PC P-40:7

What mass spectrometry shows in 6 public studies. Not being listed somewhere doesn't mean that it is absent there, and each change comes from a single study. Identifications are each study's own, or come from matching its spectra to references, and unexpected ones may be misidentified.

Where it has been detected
- MDA-MB-468 cells (Homo sapiens)  1 study
- SKOV3IP1 cells (Homo sapiens)  1 study
- BT-549 cells (Homo sapiens)  1 study
- 22Rv1 cells (Homo sapiens)  1 study
- blood plasma (Homo sapiens)  1 study
- blood plasma (Mus musculus)  1 study

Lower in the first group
- human BT-549 breast cancer cells; ACSL1 siRNA vs non-targeting siRNA, both with vehicle: 1.6× (n=3)